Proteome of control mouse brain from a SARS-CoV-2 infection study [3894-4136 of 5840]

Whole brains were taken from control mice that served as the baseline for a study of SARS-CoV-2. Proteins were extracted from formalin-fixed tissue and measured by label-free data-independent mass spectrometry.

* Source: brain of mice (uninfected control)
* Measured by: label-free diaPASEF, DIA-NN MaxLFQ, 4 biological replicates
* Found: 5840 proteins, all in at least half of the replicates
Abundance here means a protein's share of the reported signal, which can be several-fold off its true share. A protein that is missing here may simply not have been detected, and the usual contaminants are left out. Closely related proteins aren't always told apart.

| rank | gene | protein name | abundance (ppm) | detected in |
| --- | --- | --- | --- | --- |
| 3894 | Rexo2 | Oligoribonuclease, mitochondrial | 23 | 4/4 |
| 3895 | Cdc16 | Cell division cycle protein 16 homolog | 23 | 4/4 |
| 3896 | Gosr1 | Golgi SNAP receptor complex member 1 | 23 | 4/4 |
| 3897 | Oxsm | 3-oxoacyl-[acyl-carrier-protein] synthase, mitochondrial | 23 | 4/4 |
| 3898 | Itch | E3 ubiquitin-protein ligase Itchy | 23 | 4/4 |
| 3899 | Trappc2 | Trafficking protein particle complex subunit 2 | 23 | 4/4 |
| 3900 | Palmd | Palmdelphin | 23 | 4/4 |
| 3901 | Brox | BRO1 domain-containing protein BROX | 23 | 4/4 |
| 3902 | Ylpm1 | YLP motif-containing protein 1 | 23 | 4/4 |
| 3903 | Adgrl2 | Adhesion G protein-coupled receptor L2 | 23 | 4/4 |
| 3904 | Prkag2 | 5'-AMP-activated protein kinase subunit gamma-2 | 23 | 4/4 |
| 3905 | Kcnn2 | Small conductance calcium-activated potassium channel protein 2 | 23 | 4/4 |
| 3906 | Tbl2 | Transducin beta-like protein 2 | 23 | 4/4 |
| 3907 | Lztr1 | Leucine-zipper-like transcriptional regulator 1 | 23 | 4/4 |
| 3908 | Ptgfrn | Prostaglandin F2 receptor negative regulator | 23 | 4/4 |
| 3909 | Fundc2 | FUN14 domain-containing protein 2 | 23 | 4/4 |
| 3910 | Tmem143 | Transmembrane protein 143 | 23 | 4/4 |
| 3911 | Becn1 | Beclin-1 | 23 | 4/4 |
| 3912 | Sorcs3 | VPS10 domain-containing receptor SorCS3 | 23 | 4/4 |
| 3913 | Lrfn4 | Leucine-rich repeat and fibronectin type-III domain-containing protein 4 | 23 | 4/4 |
| 3914 | Sec62 | Translocation protein SEC62 | 23 | 4/4 |
| 3915 | Ubxn4 | UBX domain-containing protein 4 | 23 | 4/4 |
| 3916 | Cdc37l1 | Hsp90 co-chaperone Cdc37-like 1 | 23 | 4/4 |
| 3917 | Ankmy2 | Ankyrin repeat and MYND domain-containing protein 2 | 23 | 4/4 |
| 3918 | Ubtf | Nucleolar transcription factor 1 | 23 | 4/4 |
| 3919 | Ssu72 | RNA polymerase II subunit A C-terminal domain phosphatase SSU72 | 23 | 4/4 |
| 3920 | Gigyf2 | GRB10-interacting GYF protein 2 | 23 | 4/4 |
| 3921 | Nsun2 | RNA cytosine C(5)-methyltransferase NSUN2 | 23 | 4/4 |
| 3922 | Ankrd34b | Ankyrin repeat domain-containing protein 34B | 23 | 4/4 |
| 3923 | Mrpl45 | Large ribosomal subunit protein mL45 | 23 | 4/4 |
| 3924 | Creg1 | Protein CREG1 | 23 | 4/4 |
| 3925 | Paat | ATPase PAAT | 23 | 4/4 |
| 3926 | Faim | Fas apoptotic inhibitory molecule 1 | 23 | 4/4 |
| 3927 | Tdrp | Testis development-related protein | 23 | 4/4 |
| 3928 | Serpina1e | Alpha-1-antitrypsin 1-5 | 23 | 4/4 |
| 3929 | Tbc1d13 | TBC1 domain family member 13 | 23 | 4/4 |
| 3930 | Cep250 | Centrosome-associated protein CEP250 | 23 | 4/4 |
| 3931 | Tbcd | Tubulin-specific chaperone D | 23 | 4/4 |
| 3932 | Kndc1 | Kinase non-catalytic C-lobe domain-containing protein 1 | 23 | 4/4 |
| 3933 | Mios | GATOR2 complex protein MIOS | 23 | 4/4 |
| 3934 | Slc25a13 | Electrogenic aspartate/glutamate antiporter SLC25A13, mitochondrial | 23 | 4/4 |
| 3935 | Urb2 | URB2 ribosome biogenesis 2 homolog (S. cerevisiae) | 23 | 4/4 |
| 3936 | Ube2a | Ubiquitin-conjugating enzyme E2 A | 23 | 4/4 |
| 3937 | Jakmip2 | Janus kinase and microtubule interacting protein 2 | 23 | 4/4 |
| 3938 | Dock11 | Dedicator of cytokinesis protein 11 | 23 | 4/4 |
| 3939 | Pde8b | High affinity cAMP-specific and IBMX-insensitive 3',5'-cyclic phosphodiesterase 8B | 23 | 3/4 |
| 3940 | Dolk | Dolichol kinase | 23 | 4/4 |
| 3941 | Gfm2 | Ribosome-releasing factor 2, mitochondrial | 23 | 4/4 |
| 3942 | Dennd4b | DENN domain-containing protein 4B | 23 | 4/4 |
| 3943 | Mcam | Cell surface glycoprotein MUC18 | 23 | 4/4 |
| 3944 | Gpaa1 | GPI-anchor transamidase component GPAA1 | 23 | 4/4 |
| 3945 | Nlrc5 | Protein NLRC5 | 23 | 4/4 |
| 3946 | Rb1cc1 | RB1-inducible coiled-coil protein 1 | 23 | 4/4 |
| 3947 | Ppp4r3a | Serine/threonine-protein phosphatase 4 regulatory subunit 3A | 23 | 4/4 |
| 3948 | Ca11 | Carbonic anhydrase-related protein 11 | 23 | 4/4 |
| 3949 | Aamp | Angio-associated migratory protein | 23 | 4/4 |
| 3950 | Nucb2 | Nucleobindin-2 | 23 | 4/4 |
| 3951 | Eepd1 | Endonuclease/exonuclease/phosphatase family domain-containing protein 1 | 23 | 3/4 |
| 3952 | Hid1 | Protein HID1 | 23 | 4/4 |
| 3953 | Dr1 | Protein Dr1 | 23 | 4/4 |
| 3954 | Dock7 | Dedicator of cytokinesis protein 7 | 23 | 4/4 |
| 3955 | Cntn4 | Contactin-4 | 23 | 4/4 |
| 3956 | Arap2 | Arf-GAP with Rho-GAP domain, ANK repeat and PH domain-containing protein 2 | 23 | 4/4 |
| 3957 | Tprkb | EKC/KEOPS complex subunit Tprkb | 23 | 4/4 |
| 3958 | Sorl1 | Sortilin-related receptor | 22 | 4/4 |
| 3959 | Ttc38 | Tetratricopeptide repeat protein 38 | 22 | 4/4 |
| 3960 | Ddx25 | ATP-dependent RNA helicase DDX25 | 22 | 4/4 |
| 3961 | Lysmd1 | LysM and putative peptidoglycan-binding domain-containing protein 1 | 22 | 4/4 |
| 3962 | Rhot2 | Mitochondrial Rho GTPase 2 | 22 | 4/4 |
| 3963 | Ralyl | RNA-binding Raly-like protein | 22 | 4/4 |
| 3964 | Vps8 | Vacuolar protein sorting-associated protein 8 homolog | 22 | 4/4 |
| 3965 | Plxdc1 | Plexin domain-containing protein 1 | 22 | 4/4 |
| 3966 | Dnajc17 | DnaJ homolog subfamily C member 17 | 22 | 4/4 |
| 3967 | Mta1 | Metastasis-associated protein MTA1 | 22 | 4/4 |
| 3968 | Kctd8 | BTB/POZ domain-containing protein KCTD8 | 22 | 4/4 |
| 3969 | Ppp1r16b | Protein phosphatase 1 regulatory inhibitor subunit 16B | 22 | 4/4 |
| 3970 | Abca2 | ATP-binding cassette sub-family A member 2 | 22 | 4/4 |
| 3971 | Hip1 | Huntingtin-interacting protein 1 | 22 | 4/4 |
| 3972 | Plpp6 | Polyisoprenoid diphosphate/phosphate phosphohydrolase PLPP6 | 22 | 4/4 |
| 3973 | Chmp2b | Charged multivesicular body protein 2b | 22 | 4/4 |
| 3974 | Kcnj9 | G protein-activated inward rectifier potassium channel 3 | 22 | 4/4 |
| 3975 | Gpt | Alanine aminotransferase 1 | 22 | 4/4 |
| 3976 | Cd151 | CD151 antigen | 22 | 4/4 |
| 3977 | Zwint | Outer kinetochore KNL1 complex subunit ZWINT | 22 | 4/4 |
| 3978 | Naa35 | N-alpha-acetyltransferase 35, NatC auxiliary subunit | 22 | 4/4 |
| 3979 | Ltn1 | E3 ubiquitin-protein ligase listerin | 22 | 4/4 |
| 3980 | Sf3b4 | Splicing factor 3B subunit 4 | 22 | 4/4 |
| 3981 | Acsl4 | Long-chain-fatty-acid--CoA ligase 4 | 22 | 4/4 |
| 3982 | Mkrn2 | E3 ubiquitin-protein ligase makorin-2 | 22 | 4/4 |
| 3983 | Gabra4 | Gamma-aminobutyric acid receptor subunit alpha-4 | 22 | 4/4 |
| 3984 | Lrrtm4 | Leucine-rich repeat transmembrane neuronal protein 4 | 22 | 4/4 |
| 3985 | Ube2f | NEDD8-conjugating enzyme UBE2F | 22 | 4/4 |
| 3986 | Tbrg4 | FAST kinase domain-containing protein 4 | 22 | 4/4 |
| 3987 | Tfb1m | Dimethyladenosine transferase 1, mitochondrial | 22 | 4/4 |
| 3988 | Uprt | Uracil phosphoribosyltransferase homolog | 22 | 4/4 |
| 3989 | Ankrd13d | Ankyrin repeat domain-containing protein 13D | 22 | 4/4 |
| 3990 | Lsm14b | Protein LSM14 homolog B | 22 | 4/4 |
| 3991 | Coq7 | NADPH-dependent 3-demethoxyubiquinone 3-hydroxylase, mitochondrial | 22 | 4/4 |
| 3992 | Sel1l | Protein sel-1 homolog 1 | 22 | 4/4 |
| 3993 | Spock1 | Testican-1 | 22 | 4/4 |
| 3994 | Ripor1 | Rho family-interacting cell polarization regulator 1 | 22 | 4/4 |
| 3995 | Dtx3l | E3 ubiquitin-protein ligase DTX3L | 22 | 4/4 |
| 3996 | Htatsf1 | 17S U2 SnRNP complex component HTATSF1 | 22 | 4/4 |
| 3997 | Ttc3 | E3 ubiquitin-protein ligase TTC3 | 22 | 4/4 |
| 3998 | Ero1a | ERO1-like protein alpha | 22 | 4/4 |
| 3999 | Minpp1 | Multiple inositol polyphosphate phosphatase 1 | 22 | 4/4 |
| 4000 | Babam1 | BRISC and BRCA1-A complex member 1 | 22 | 4/4 |
| 4001 | Clcc1 | Chloride channel CLIC-like protein 1 | 22 | 4/4 |
| 4002 | Afg1l | AFG1-like ATPase | 22 | 4/4 |
| 4003 | Nacc1 | Nucleus accumbens-associated protein 1 | 22 | 4/4 |
| 4004 | Cdk18 | Cyclin-dependent kinase 18 | 22 | 4/4 |
| 4005 | Cog1 | Conserved oligomeric Golgi complex subunit 1 | 22 | 4/4 |
| 4006 | Hscb | Iron-sulfur cluster co-chaperone protein HscB | 22 | 4/4 |
| 4007 | Acox1 | Peroxisomal acyl-coenzyme A oxidase 1 | 22 | 4/4 |
| 4008 | Mtr | Methionine synthase | 22 | 4/4 |
| 4009 | Baalc | Brain and acute leukemia cytoplasmic protein | 22 | 4/4 |
| 4010 | Efnb2 | Ephrin-B2 | 22 | 4/4 |
| 4011 | Sco1 | Protein SCO1 homolog, mitochondrial | 22 | 4/4 |
| 4012 | Tbc1d22b | TBC1 domain family, member 22B | 22 | 4/4 |
| 4013 | Dph1 | 2-(3-amino-3-carboxypropyl)histidine synthase subunit 1 | 22 | 4/4 |
| 4014 | Tbc1d9b | TBC1 domain family member 9B | 22 | 4/4 |
| 4015 | Selenow | Selenoprotein W | 22 | 4/4 |
| 4016 | Nt5e | 5'-nucleotidase | 22 | 4/4 |
| 4017 | Swi5 | DNA repair protein SWI5 homolog | 22 | 4/4 |
| 4018 | Cmc2 | COX assembly mitochondrial protein 2 homolog | 22 | 4/4 |
| 4019 | Hs1bp3 | HCLS1-binding protein 3 | 22 | 4/4 |
| 4020 | Pgap1 | GPI inositol-deacylase | 22 | 4/4 |
| 4021 | Vps39 | Vam6/Vps39-like protein | 22 | 4/4 |
| 4022 | Gpc6 | Glypican-6 | 22 | 4/4 |
| 4023 | Commd10 | COMM domain-containing protein 10 | 22 | 4/4 |
| 4024 | Ferry3 | FERRY endosomal RAB5 effector complex subunit 3 | 22 | 4/4 |
| 4025 | Edil3 | EGF-like repeat and discoidin I-like domain-containing protein 3 | 22 | 4/4 |
| 4026 | Srpk1 | SRSF protein kinase 1 | 22 | 4/4 |
| 4027 | Plg | Plasminogen | 22 | 4/4 |
| 4028 | Dtx3 | Probable E3 ubiquitin-protein ligase DTX3 | 22 | 4/4 |
| 4029 | Rmnd5a | E3 ubiquitin-protein ligase RMND5A | 22 | 4/4 |
| 4030 | Mrps31 | Small ribosomal subunit protein mS31 | 22 | 4/4 |
| 4031 | Scyl1 | N-terminal kinase-like protein | 22 | 4/4 |
| 4032 | Rgs20 | Regulator of G-protein signaling 20 | 22 | 4/4 |
| 4033 | Strada | STE20-related kinase adapter protein alpha | 22 | 4/4 |
| 4034 | Amfr | E3 ubiquitin-protein ligase AMFR | 22 | 4/4 |
| 4035 | Arid1b | AT-rich interactive domain-containing protein 1B | 22 | 4/4 |
| 4036 | Prex2 | Phosphatidylinositol 3,4,5-trisphosphate-dependent Rac exchanger 2 protein | 22 | 4/4 |
| 4037 | Smarcal1 | SWI/SNF-related matrix-associated actin-dependent regulator of chromatin subfamily A-like protein 1 | 21 | 4/4 |
| 4038 | Vps13d | Vacuolar protein sorting 13D | 21 | 4/4 |
| 4039 | Crip1 | Cysteine-rich protein 1 | 21 | 4/4 |
| 4040 | Pde12 | 2',5'-phosphodiesterase 12 | 21 | 4/4 |
| 4041 | Gm56451 | Predicted gene, 56451 | 21 | 4/4 |
| 4042 | Spry2 | Protein sprouty homolog 2 | 21 | 4/4 |
| 4043 | Cdc42ep4 | Cdc42 effector protein 4 | 21 | 4/4 |
| 4044 | Gabra3 | Gamma-aminobutyric acid receptor subunit alpha-3 | 21 | 4/4 |
| 4045 | Stx5 | Syntaxin-5 | 21 | 4/4 |
| 4046 | Rtl8b | CAAX box 1 homolog A (Human) | 21 | 4/4 |
| 4047 | Cfap36 | Cilia- and flagella-associated protein 36 | 21 | 4/4 |
| 4048 | Serinc1 | Serine incorporator 1 | 21 | 4/4 |
| 4049 | Smarca2 | SWI/SNF-related matrix-associated actin-dependent regulator of chromatin subfamily A member 2 | 21 | 4/4 |
| 4050 | Pals1 | Protein PALS1 | 21 | 4/4 |
| 4051 | Tbck | TBC domain-containing protein kinase-like protein | 21 | 4/4 |
| 4052 | Grip1 | Glutamate receptor-interacting protein 1 | 21 | 4/4 |
| 4053 | Dcaf8 | DDB1- and CUL4-associated factor 8 | 21 | 4/4 |
| 4054 | Glrx5 | Glutaredoxin-related protein 5, mitochondrial | 21 | 4/4 |
| 4055 | Pcbd1 | Pterin-4-alpha-carbinolamine dehydratase | 21 | 4/4 |
| 4056 | Ccdc90b | Coiled-coil domain-containing protein 90B, mitochondrial | 21 | 3/4 |
| 4057 | Amacr | Alpha-methylacyl-CoA racemase | 21 | 4/4 |
| 4058 | Ctcf | Transcriptional repressor CTCF | 21 | 4/4 |
| 4059 | Kif16b | Kinesin-like protein KIF16B | 21 | 4/4 |
| 4060 | Adcy6 | Adenylate cyclase type 6 | 21 | 4/4 |
| 4061 | Atp8a2 | Phospholipid-transporting ATPase IB | 21 | 4/4 |
| 4062 | Ppp4c | Serine/threonine-protein phosphatase 4 catalytic subunit | 21 | 4/4 |
| 4063 | Kyat3 | Kynurenine--oxoglutarate transaminase 3 | 21 | 4/4 |
| 4064 | Pcdhga4 | Protocadherin gamma-A4 | 21 | 4/4 |
| 4065 | Rock1 | Rho-associated protein kinase 1 | 21 | 4/4 |
| 4066 | Tango2 | Transport and Golgi organization 2 homolog | 21 | 4/4 |
| 4067 | Abtb3 | Ankyrin repeat- and BTB/POZ domain-containing protein 3 | 21 | 4/4 |
| 4068 | Ecsit | Evolutionarily conserved signaling intermediate in Toll pathway, mitochondrial | 21 | 4/4 |
| 4069 | Frs3 | Fibroblast growth factor receptor substrate 3 | 21 | 4/4 |
| 4070 | Rps6ka4 | Ribosomal protein S6 kinase alpha-4 | 21 | 4/4 |
| 4071 | Ldah | Lipid droplet-associated hydrolase | 21 | 4/4 |
| 4072 | Bzw2 | eIF5-mimic protein 1 | 21 | 4/4 |
| 4073 | Tns1 | Tensin-1 | 21 | 4/4 |
| 4074 | Rtn4rl1 | Reticulon-4 receptor-like 1 | 21 | 4/4 |
| 4075 | Zc3h4 | Zinc finger CCCH domain-containing protein 4 | 21 | 4/4 |
| 4076 | Fn1 | Fibronectin | 21 | 4/4 |
| 4077 | Mertk | Tyrosine-protein kinase Mer | 21 | 4/4 |
| 4078 | Ankrd63 | Ankyrin repeat domain-containing protein 63 | 21 | 4/4 |
| 4079 | Gys1 | Glycogen [starch] synthase, muscle | 21 | 4/4 |
| 4080 | Nek9 | Serine/threonine-protein kinase Nek9 | 21 | 4/4 |
| 4081 | Cnot9 | CCR4-NOT transcription complex subunit 9 | 21 | 4/4 |
| 4082 | Endog | Endonuclease G, mitochondrial | 21 | 4/4 |
| 4083 | Bscl2 | Seipin | 21 | 4/4 |
| 4084 | Senp2 | Sentrin-specific protease 2 | 21 | 4/4 |
| 4085 | Apoc1 | Apolipoprotein C-I | 21 | 3/4 |
| 4086 | Traf3 | TNF receptor-associated factor 3 | 21 | 4/4 |
| 4087 | Herc4 | Probable E3 ubiquitin-protein ligase HERC4 | 21 | 4/4 |
| 4088 | Lmtk2 | Serine/threonine-protein kinase LMTK2 | 21 | 4/4 |
| 4089 | Sparc | SPARC | 21 | 4/4 |
| 4090 | Cuta | Protein CutA | 21 | 4/4 |
| 4091 | Pja1 | E3 ubiquitin-protein ligase Praja-1 | 21 | 4/4 |
| 4092 | Cdk5r2 | Cyclin-dependent kinase 5 activator 2 | 21 | 4/4 |
| 4093 | Unc5c | Netrin receptor UNC5C | 21 | 4/4 |
| 4094 | Bltp1 | Bridge-like lipid transfer protein family member 1 | 21 | 4/4 |
| 4095 | Commd8 | COMM domain-containing protein 8 | 21 | 4/4 |
| 4096 | Dennd5a | DENN domain-containing protein 5A | 21 | 4/4 |
| 4097 | Ccm2 | Cerebral cavernous malformations protein 2 homolog | 21 | 4/4 |
| 4098 | Npy | Pro-neuropeptide Y | 21 | 4/4 |
| 4099 | Msto1 | Protein misato homolog 1 | 21 | 4/4 |
| 4100 | Iqgap1 | Ras GTPase-activating-like protein IQGAP1 | 21 | 4/4 |
| 4101 | Gramd4 | GRAM domain-containing protein 4 | 21 | 3/4 |
| 4102 | Pikfyve | 1-phosphatidylinositol 3-phosphate 5-kinase | 21 | 4/4 |
| 4103 | Ufl1 | E3 UFM1-protein ligase 1 | 21 | 4/4 |
| 4104 | Atp2c1 | Calcium-transporting ATPase type 2C member 1 | 21 | 4/4 |
| 4105 | Ptprn | Receptor-type tyrosine-protein phosphatase-like N | 21 | 4/4 |
| 4106 | Gatad2b | Transcriptional repressor p66-beta | 21 | 4/4 |
| 4107 | Sdhaf4 | Succinate dehydrogenase assembly factor 4, mitochondrial | 21 | 4/4 |
| 4108 | Dhx36 | ATP-dependent DNA/RNA helicase DHX36 | 21 | 4/4 |
| 4109 | Morn4 | MORN repeat-containing protein 4 | 21 | 4/4 |
| 4110 | Kifc2 | Kinesin-like protein KIFC2 | 21 | 4/4 |
| 4111 | Aup1 | Lipid droplet-regulating VLDL assembly factor AUP1 | 21 | 4/4 |
| 4112 | Tiam1 | Rho guanine nucleotide exchange factor TIAM1 | 21 | 4/4 |
| 4113 | Mrpl41 | Large ribosomal subunit protein mL41 | 21 | 4/4 |
| 4114 | Spryd7 | SPRY domain-containing protein 7 | 21 | 4/4 |
| 4115 | Klhl22 | Kelch-like protein 22 | 21 | 4/4 |
| 4116 | Galc | Galactocerebrosidase | 21 | 4/4 |
| 4117 | Cdc26 | Anaphase-promoting complex subunit CDC26 | 21 | 4/4 |
| 4118 | Phkg1 | Phosphorylase b kinase gamma catalytic chain, skeletal muscle/heart isoform | 21 | 4/4 |
| 4119 | Phka1 | Phosphorylase b kinase regulatory subunit alpha, skeletal muscle isoform | 21 | 4/4 |
| 4120 | Cdh12 | Cadherin-12 | 21 | 3/4 |
| 4121 | Ahdc1 | Transcription factor Gibbin | 21 | 4/4 |
| 4122 | Zbtb7a | Zinc finger and BTB domain-containing protein 7A | 21 | 4/4 |
| 4123 | Wdr82 | WD repeat-containing protein 82 | 21 | 4/4 |
| 4124 | Sf3b5 | Splicing factor 3B subunit 5 | 21 | 4/4 |
| 4125 | Zc3h15 | Zinc finger CCCH domain-containing protein 15 | 21 | 4/4 |
| 4126 | Rasa1 | RAS p21 protein activator 1 | 21 | 4/4 |
| 4127 | Trappc14 | Trafficking protein particle complex subunit 14 | 21 | 4/4 |
| 4128 | Nck1 | SH2/SH3 adapter protein Nck1 | 21 | 4/4 |
| 4129 | Grik3 | Glutamate receptor ionotropic, kainate 3 | 21 | 4/4 |
| 4130 | Dusp23 | Dual specificity protein phosphatase 23 | 21 | 4/4 |
| 4131 | Cdk5rap3 | CDK5 regulatory subunit-associated protein 3 | 21 | 4/4 |
| 4132 | Dohh | Deoxyhypusine hydroxylase | 21 | 4/4 |
| 4133 | Mib2 | E3 ubiquitin-protein ligase MIB2 | 21 | 4/4 |
| 4134 | Ehbp1 | EH domain-binding protein 1 | 21 | 4/4 |
| 4135 | Nqo2 | Ribosyldihydronicotinamide dehydrogenase [quinone] | 21 | 4/4 |
| 4136 | Degs1 | Sphingolipid delta(4)-desaturase DES1 | 21 | 4/4 |